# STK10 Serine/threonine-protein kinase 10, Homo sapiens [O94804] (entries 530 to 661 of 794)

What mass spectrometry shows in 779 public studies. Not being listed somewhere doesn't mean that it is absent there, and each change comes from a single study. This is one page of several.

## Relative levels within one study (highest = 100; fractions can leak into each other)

• TALL-104 cells 100, COG-LL-394h cells 51, CCRF-HSB-2 cells 51, CCRF-SB cells 46, down to Jurkat cells 14
• KYSE-270 cells 100, SU.86.86 cells 37, COR-L24 cells 2, TT cells 1
• HUVEC 100, iPSC-derived endothelial cells 89, induced pluripotent stem cells 16
• fractions of trophectoderm stem cells: extracellular vesicles 100, whole 31
• SK-N-AS cells 100, CAL-33 cells 55, HEK293T cells 37, Jurkat cells 32
• stromal vascular fraction 100, white adipose tissue 42
• PH5CH hepatocytes 100, SNU-182 cells 93, HLF cells 85, HLE cells 75, down to Hep3B cells 16
• SK-MEL-2 cells 100, LPS141 cells 50, BLM cells 35, SK-MEL-147 cells 30, down to K562 cells 4
• U266 cells extracellular vesicles 100, MM.1S cells extracellular vesicles 5, H929 cells extracellular vesicles 2
• SW1990 cells 100, AsPC-1 cells 73, PANC-1 cells 38, Panc 10.05 cells 25, down to HPAC cells 11
• GAMG cells 100, MCF7 cells 61, Jurkat cells 43, HEK293 cells 36, down to K562 cells 3
• PH5CH-LTm cells 100, PH5CM-LTb1 cells 93, PH5CH cells 92, SNU-182 cells 86, down to Hep3B cells 15
• NBL-S cells 100, NLF cells 53, SH-SY5Y cells 42
• NOMO-1 cells 100, MOLM-16 cells 26, K562 cells 13
• fractions of HEK293T cells: whole 100, microsomes 72, REEP5-positive ER membrane vesicles 40
• fractions of HEK293T cells: whole 100, microsomes 68, SEC61b-positive ER membrane vesicles 52

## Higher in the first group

• human ASC/TERT1 adipose-derived mesenchymal stem cells carrying an empty vector; osteogenic induction for 14 days vs growth medium (day 0), mock control cells: 1.7× (n=3)
• human Calu-3 cells; SARS-CoV-2 infection (24 h) vs mock: 1.7× (n=3)
• cultured human cells; FBL knockdown vs scrambled control, 48 h: 1.5× (n=3)
• cultured human cells; FBL knockdown vs scrambled control, 96 h: 1.7× (n=3)
• embryoid bodies differentiated from human HS980 embryonic stem cells vs human HS980 embryonic stem cells; embryoid body differentiation vs undifferentiated stem cells: 1.7× (n=3)
• microdissected parenchymal regions of pancreas from pancreatic ductal adenocarcinoma patients; neoplastic parenchyma vs histologically healthy acinar parenchyma: 2.1× (n=9)
• extracellular vesicles from human HEK-293T cells; TSPAN2 overexpression vs CD63 overexpression: 2.4× (n=3)
• H9 human embryonic stem cells differentiating into induced neurons by NGN2 induction; day 4 vs day 0 of neuronal differentiation: 1.3× (n=2)
• H9 human embryonic stem cells differentiating into induced neurons by NGN2 induction; day 8 vs day 0 of neuronal differentiation: 1.3× (n=2)
• human iPSC-derived endothelial cells vs human induced pluripotent stem cells; iPSC-derived endothelial cells (day 21) vs undifferentiated iPSCs: 5.6× (n=3)
• formalin-fixed paraffin-embedded liver tissue from patients with hepatocellular carcinoma; lymphocyte-rich hepatocellular carcinoma vs adjacent normal tissue: 1.8× (n=13)
• human MCF10A cells; TGF-β1 (10 days) vs untreated: 1.4× (n=2)
• human MCF-7 breast cancer cells; FGF2 (24 h) vs control: 1.8× (n=3)
• human MCF-7 breast cancer cells; FGF4 (24 h) vs control: 1.6× (n=3)
• human MDA-MB-231 breast cancer cells; palbociclib (7 days) vs DMSO, in serum-containing medium: 1.6× (n=2)
• human MDA-MB-231 breast cancer cells; palbociclib (7 days) vs DMSO, serum-free medium for the last 24 h: 1.4× (n=3)
• human MDA-MB-231 triple-negative breast cancer cells; radioresistant vs parental (radiosensitive): 1.6× (n=3)
• human NCI-H1975 lung carcinoma cells; TGF-beta (24 h) vs unstimulated: 1.5× (n=3)
• human PC3 prostate cancer cells vs human RWPE-1 benign prostate epithelial cells; PC3 prostate cancer cells vs benign RWPE-1 cells, both in MEM: 1.8× (n=3)
• laser-microdissected cells from formalin-fixed prostate tissue of a patient with signet ring cell carcinoma; signet ring carcinoma cells vs non-cancerous epithelial cells: 2.4× (n=3)
• human induced pluripotent stem cell-derived retinal pigment epithelium monolayers; 12 h after enzymatic dissociation vs undissociated monolayer: 1.6× (n=3)
• human induced pluripotent stem cell-derived retinal pigment epithelium monolayers; 48 h after enzymatic dissociation vs undissociated monolayer: 1.7× (n=3)
• human RPE1 cells arrested in G1 with palbociclib; palbociclib alone (enlarged) vs palbociclib plus Torin1 for 6 days: 1.5× (n=3)
• human RPE1 cells arrested in G1 with palbociclib; enlarged cells vs contact-inhibited cells, both in palbociclib for 6 days: 1.3× (n=3)
• human SH-SY5Y neuroblastoma cells; FT671 vs DMSO, undifferentiated: 1.9× (n=3)
• full-thickness skin biopsies from leg wounds of healthy older adults; 2 days after wounding vs 1 day after wounding: 1.5× (n=14)
• full-thickness skin biopsies from leg wounds of healthy older adults; 7 days after wounding vs 1 day after wounding: 1.4× (n=14)
• human SKOV3-IP1 ovarian cancer cells; 500 nM decitabine vs untreated: 1.9× (n=3)
• sonicate fluid from arthroplasty components removed at revision surgery from people; periprosthetic joint infection vs non-infectious arthroplasty failure: 1.9× (n=24)
• human SUM159 breast cancer cells; MZ1-resistant vs parental: 2.5× (n=4)
• human wild-type THP-1 cells; PMA (24 h) vs untreated: 1.8× (n=4)
• human U1 promonocytic cells latently infected with HIV-1; prostratin vs untreated: 1.7× (n=3)
• human U1 promonocytic cells latently infected with HIV-1; DON plus prostratin vs untreated: 1.3× (n=3)
• extracellular vesicles from human U266 multiple myeloma cells vs extracellular vesicles from human MM.1s multiple myeloma cells; U266 EVs vs MM.1s EVs: 12× (n=3)
• human VCaP prostate cancer cells after 2 days in hormone-deprived medium; 1 nM R1881 for 28 h vs DMSO: 1.7× (n=3)

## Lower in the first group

• human 22Rv1 prostate cancer cells vs human RWPE-1 benign prostate epithelial cells; 22Rv1 prostate cancer cells vs benign RWPE-1 cells, both in MEM: 1.8× (n=3)
• human A1847 ovarian cancer cells; dBET6-resistant vs parental: 6.5× (n=4)
• human A1847 ovarian cancer cells; thalidomide-degrader-resistant vs parental: 2.7× (n=4)
• high-abundance-protein-depleted serum from adult humans; COVID-19 patients vs healthy controls: 1.6× (n=7)
• human bone marrow-derived mesenchymal stromal cells expanded in culture; adipogenic differentiation (14 days) vs undifferentiated: quantified only in MSC (n=5)
• 10-week cortical organoids differentiated from human induced pluripotent stem cells vs human induced pluripotent stem cells (UCLiOO017-A-1 line); cortical organoids (IDMA medium) vs undifferentiated iPSCs: quantified only in iPSC (n=3)
• human neural stem cells differentiated in culture for 14 days vs human neural stem cells in culture; 14 days of differentiation (PBS) vs undifferentiated: 1.9× (n=3)
• human HEK293T cells; MG132 vs DMSO in cysteine-free medium: 1.9× (n=4)
• human HEK293T cells; MLN4924 vs DMSO in cysteine-free medium: 1.8× (n=4)
• human induced pluripotent stem cells 201B7 vs human dermal fibroblasts HDF1388 in culture; iPSC 201B7 vs parental dermal fibroblasts: 4× (n=3)
• small extracellular vesicles from the supernatant of human iPSC-derived astrocytes; JC polyomavirus infection (day 21) vs mock infection: 1.6× (n=4)
• human KOLF2.1J iPSCs differentiated into neurons in culture; day 14 of neuronal differentiation vs undifferentiated iPSCs: 4× (n=5)
• human KOLF2.1J iPSCs differentiated into neurons in culture; day 21 of neuronal differentiation vs undifferentiated iPSCs: 6.3× (n=5)
• human KOLF2.1J iPSCs differentiated into neurons in culture; day 28 of neuronal differentiation vs undifferentiated iPSCs: 5.1× (n=5)
• human NGN3-inducible iPSC-derived neurons (NGN3m line) differentiated in culture; day 5 vs day 3 of doxycycline-induced NGN3 differentiation: 1.9× (n=3)
• human Ff-I01 iPSCs differentiated into hepatocyte-like cells in 2D culture; day 21 of differentiation vs day 0 iPSCs: 1.8× (n=3)
• human jejunal enteroids derived from adult stem cells; basal-out suspension culture vs Matrigel culture, both in differentiation medium for 6 days: 2.3× (n=4)
• human jejunal enteroids derived from adult stem cells; apical-out suspension culture vs Matrigel culture, both in differentiation medium for 6 days: 2.5× (n=4)
• monocyte-derived myeloid cells from healthy human blood donors vs monocytes from healthy human blood donors; M1 macrophages vs monocytes: 1.7× (n=3)
• monocyte-derived myeloid cells from healthy human blood donors vs monocytes from healthy human blood donors; M2 macrophages vs monocytes: 1.7× (n=3)
• extracellular vesicles secreted by human MOLM-14 acute myeloid leukemia cells; 100 nM crenolanib vs DMSO control: 1.5× (n=3)
• extracellular vesicles secreted by human MOLM-14 acute myeloid leukemia cells; 10 nM crenolanib plus 50 nM HPI-1 vs DMSO control: 1.3× (n=3)
• human high-grade serous ovarian cancer cells; MEK inhibitor (72 h) vs DMSO: 2.4× (n=3)
• human PaTu-8902 pancreatic cancer cells; 5 uM brequinar (24 h) vs DMSO: 1.3× (n=3)
• human PaTu-8902 pancreatic cancer cells; 500 nM brequinar (7 days) vs DMSO: 1.5× (n=3)
• human PaTu-8902 pancreatic cancer cells; 5 uM brequinar (7 days) vs DMSO: 1.5× (n=3)
• human ReNcell neural stem cells differentiated into neurons; day 3 vs day 0 of neuronal induction, 2D culture: 1.4× (n=2)
• human ReNcell neural stem cells differentiated into neurons; day 8 vs day 0 of neuronal induction, 2D culture: 1.8× (n=2)
• human ReNcell neural stem cells differentiated into neurons; day 3 vs day 0 of neuronal induction, 3D culture: 1.4× (n=2)
• human ReNcell neural stem cells differentiated into neurons; day 8 vs day 0 of neuronal induction, 3D culture: 1.4× (n=2)
• human ReNcell neural stem cells differentiated into neurons; day 18 vs day 0 of neuronal induction, 3D culture: 1.5× (n=2)
• sputum of adults and adolescents; primary ciliary dyskinesia vs cystic fibrosis before therapy: 1.6× (n=29)
• human pluripotent stem cells differentiating into cerebral organoids; 4 days vs 0 min of differentiation: 1.4× (n=4)
• in vitro stimulated primary human T cells; chronic vs acute stimulation at day 6: 2.1× (n=3)
• in vitro stimulated primary human T cells; chronic vs acute stimulation at day 8: 3.7× (n=3)
• human naive pluripotent stem cells differentiated in 2D culture toward trophectoderm; 2% DMSO vs N2B27 medium without DMSO: 1.8×
• chromatin fraction of human U2OS cells; H2O2 (60 min) vs untreated: 1.6× (n=4)

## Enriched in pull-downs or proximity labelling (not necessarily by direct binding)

• streptavidin pull-downs from human 16HBE bronchial epithelial cells; CAR-BirA BioID vs control construct: 2200× (n=4)
• PhastID proximity-labeling streptavidin pull-downs from human A549 cells; wild-type KRAS PhastID pull-down vs no-bait control: 34× (n=3)
• PhastID proximity-labeling streptavidin pull-downs from human A549 cells; KRAS G12C PhastID pull-down vs no-bait control: 34× (n=3)
• PhastID proximity-labeling streptavidin pull-downs from human A549 cells; KRAS G12D PhastID pull-down vs no-bait control: 28× (n=3)
• streptavidin pull-downs of biotinylated proteins from CD9-knockout human A549 lung epithelial cells; CD9-TurboID vs cytosolic TurboID, 30 min biotin: quantified only in CD9 uninfected 30 min (n=3)
• streptavidin pull-downs of biotinylated proteins from CD9-knockout human A549 lung epithelial cells; CD9-TurboID vs cytosolic TurboID, 60 min biotin: 78× (n=3)
• streptavidin pull-downs of biotinylated proteins from CD9-knockout human A549 lung epithelial cells; CD9-TurboID vs cytosolic TurboID, 240 min biotin: 210× (n=3)
• human cerebrospinal fluid peptides in the flow-through of mixed-mode anion exchange glycopeptide enrichment; nanoparticle set A enrichment vs no nanoparticles: quantified only in Nanoparticle A (n=2)
• human cerebrospinal fluid peptides in the flow-through of mixed-mode anion exchange glycopeptide enrichment; nanoparticle set B enrichment vs no nanoparticles: quantified only in Nanoparticle B (n=2)
• XO44 kinase-probe pull-downs from human HEK293T cells; XO44 probe vs no probe: quantified only in probe only (n=2)
• streptavidin pull-downs of APEX2-labelled proteins from human HEK293T cells expressing APEX2 fusion constructs; wild-type ZFP36L1-APEX2 pull-down vs GFP-APEX2 control: 2× (n=3)
• RNA-binding protein pull-downs from human Jurkat T cells co-incubated with EVs from RBE cells; EV RNA-tagged pull-down vs control, 1 h co-incubation: 2.4× (n=3)
• probe-labelled proteins enriched by NeutrAvidin pull-down from human Jurkat cells; probe XO44 (2 µM, 1 h) vs DMSO: 5.1× (n=3)
• streptavidin pull-downs of biotin-labelled proteins from MALT1-knockout Jurkat cells reconstituted with UltraID constructs; UltraID-MALT1 wild type vs UltraID-P2A-MALT1 control: quantified only in UltraID-MALT1 wt (n=3)
• StcE E447D mucin pull-downs from human K562 leukemia cell lysate vs human K562 leukemia cell lysate; StcE E447D pull-down vs unenriched lysate: 8.5× (n=3)
• streptavidin pull-downs from human MV4-11 cells; XO44 probe vs DMSO without probe: quantified only in MV4-11 XO44 (n=2)
• XO44 probe pull-downs from human MV4-11 cells; XO44 probe vs no probe: quantified only in Probe only (n=2)
• XO44 probe pull-downs from human MV4-11 cells; 1 µM XO44 probe vs no probe (DMSO only): 17× (n=2)

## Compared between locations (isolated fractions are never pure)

• Homo sapiens; primary adipocytes vs stromal vascular fraction: 3.1× lower (n=7)
• Homo sapiens; blood outgrowth endothelial cells vs umbilical vein endothelial cells, both untreated: 1.9× higher (n=3)
• archival FFPE triple-negative breast cancer tissue, laser-microdissected cellular neighborhoods; immune-enriched vs tumor-enriched cellular neighborhood: 3.4× higher (n=4)
• Homo sapiens CD4+ T cells; nucleus vs cytosol, resting cells: 3.6× lower (n=3)
• Homo sapiens CD4+ T cells; membrane/organelle fraction vs cytosol, resting cells: 2.6× lower (n=3)
• Homo sapiens; CD8+ T cells vs B cells: 2.1× higher (n=4)
• Homo sapiens; fibroblasts vs iPSCs: 3.2× higher (n=3)
• Homo sapiens; foreskin fibroblasts vs H9 embryonic stem cells: 2.8× higher (n=3)
• Homo sapiens; foreskin fibroblasts vs HS980 embryonic stem cells: 2.9× higher (n=3)
• Homo sapiens; immortalized HCMEC/D3 cells vs primary HBMVEC: 1.6× higher (n=3)
• human HEK293T cells expressing cleavable epitope-tagged REEP5; microsomes vs cell lysate: 1.5× lower (n=3)
• human HEK293T cells expressing cleavable epitope-tagged SEC61b; microsomes vs cell lysate: 1.5× lower (n=3)
• Homo sapiens; HepG2 cells vs PH5CH hepatocytes: 3.5× lower (n=3)
• Homo sapiens; HT-29 cells vs iPSCs: 2.3× higher (n=3)
• Homo sapiens; HUVECs vs iPSCs: 4.9× higher (n=3)
• extracellular vesicles from conditioned medium of human Jurkat cells; 100,000 g pellet vs 10,000 g pellet: 1.8× higher (n=3)
• Homo sapiens; RKO cells vs iPSCs: 2.5× higher (n=3)
• human SW620 colorectal cancer cells; small extracellular vesicles vs cell lysate: 11× higher (n=3)
• human SW620 colorectal cancer cells; large extracellular vesicles vs cell lysate: 5.5× higher (n=3)
• Homo sapiens; fibroblast-like synoviocytes vs mesenchymal stromal cells: 2.1× lower (n=5)
• Homo sapiens trophectoderm stem cells; extracellular vesicles vs whole cell lysate: 3.2× higher (n=6)
• Homo sapiens; whole adipose tissue vs stromal vascular fraction: 2.1× lower (n=7)

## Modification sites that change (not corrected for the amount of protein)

• K181 GlyGly(K) remnant of ubiquitin and ISG15 conjugation (O94804): lipid droplets isolated from oleic acid-treated, Mycobacterium tuberculosis-infected human THP-1 macrophages; ISG15 knockdown vs control: 2.3× lower (n=3)
• K184 GlyGly(K) remnant of ubiquitin and ISG15 conjugation (O94804): lipid droplets isolated from oleic acid-treated, Mycobacterium tuberculosis-infected human THP-1 macrophages; ISG15 knockdown vs control: 2.5× lower (n=3)
• S13 phosphorylation (O94804): human BL-2 Burkitt lymphoma cells; 30 min anti-IgM stimulation vs unstimulated, both with DMSO solvent: 2.4× higher (n=2)
• S13 phosphorylation (O94804): human BT-474 cells; 10% serum (10 min) vs untreated: 2.9× lower (n=4)